## Fcgbpl1 (Mucin-2) in Rattus norvegicus

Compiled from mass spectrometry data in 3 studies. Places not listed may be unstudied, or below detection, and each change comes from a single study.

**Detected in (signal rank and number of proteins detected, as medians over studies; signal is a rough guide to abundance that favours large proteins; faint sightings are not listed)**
• urine	#140 of 1900 (1 study)
• intestinal fluid	#87 of 480 (1 study)
• prostate	#720 of 3900 (1 study)